**Candida albicans SKN1 (Skn1p)**

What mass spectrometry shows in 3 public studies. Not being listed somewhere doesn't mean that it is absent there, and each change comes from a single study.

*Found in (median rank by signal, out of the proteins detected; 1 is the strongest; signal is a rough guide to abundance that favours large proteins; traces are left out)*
cultured cells — rank 2300 of 4300 (1 study)
bone marrow-derived macrophages (Mus musculus with Candida albicans) — rank 4400 of 9300 (1 study)

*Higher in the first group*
Lee medium vs YNB minimal medium [Candida albicans SC5314 cells]: 10x (n=4)
Spider medium vs YNB minimal medium [Candida albicans SC5314 cells]: 14x (n=4)

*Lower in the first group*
gid5 deletion vs wild type [Candida albicans cells]: 1.5x (n=3)